Timp2 – Metalloproteinase inhibitor 2 in Rattus norvegicus

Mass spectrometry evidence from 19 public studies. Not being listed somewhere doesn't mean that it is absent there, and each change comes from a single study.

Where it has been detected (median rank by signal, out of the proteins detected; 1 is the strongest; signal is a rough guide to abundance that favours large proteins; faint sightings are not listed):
* cerebrospinal fluid | rank 110 of 480 (1 study)
* urine | rank 460 of 1900 (1 study)
* neurointermediate lobe of pituitary | rank 1000 of 7400 (2 studies, 970 to 1100)
* bone marrow mesenchymal stromal cells | rank 1100 of 7300 (1 study)
* skin | rank 390 of 780 (1 study)
* cultured neuronal cells | rank 2500 of 6300 (1 study)
* lateral septum | rank 2600 of 3800 (1 study)
* cardiomyocytes | rank 3700 of 5500 (1 study)
* left atrium | rank 3800 of 5600 (1 study)
* hippocampus | rank 4400 of 7300 (2 studies, 3600 to 5300)

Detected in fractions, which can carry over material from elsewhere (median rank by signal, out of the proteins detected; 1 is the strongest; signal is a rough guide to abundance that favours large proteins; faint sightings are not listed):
* C6 cells, culture medium | rank 31 of 630 (1 study)
* NR8383 cells, culture medium | rank 76 of 450 (1 study)
* NR8383 macrophages, culture medium | rank 100 of 540 (1 study)
* neonatal ventricular myocytes, culture medium | rank 140 of 620 (1 study)
* cultured neuronal cells, culture medium | rank 340 of 2900 (1 study)
* PC12 cells, culture medium | rank 280 of 1200 (1 study)
* L6 myoblasts, membranes | rank 1600 of 6200 (1 study)

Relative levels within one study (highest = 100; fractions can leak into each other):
* tumor cell spheroids 100, angiotumoroids 54, microvascular fragment spheroids 39

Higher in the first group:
* 1 day of differentiation vs undifferentiated myoblasts [membrane-enriched fraction of rat L6 myoblast cell line differentiated into myotubes]: 1.4-fold (n=3)
* 3 days of differentiation vs undifferentiated myoblasts [membrane-enriched fraction of rat L6 myoblast cell line differentiated into myotubes]: 2.2-fold (n=3)
* 7-day myotubes vs undifferentiated myoblasts [membrane-enriched fraction of rat L6 myoblast cell line differentiated into myotubes]: 2.3-fold (n=3)

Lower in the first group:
* angiotumoroid (tumor cells plus microvascular fragments) vs tumor cell spheroid [angiotumoroids of primary rat breast tumor cells co-cultured with adipose-derived microvascular fragments in low-attachment culture vs spheroids of primary rat breast tumor cells grown in low-attachment culture]: 1.8-fold (n=4)

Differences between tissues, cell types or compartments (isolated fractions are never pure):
* defect callus with scaffold vs contralateral bone, non-diabetic rats, 21 days [femoral bone tissue of rats]: 1.7-fold lower (n=4)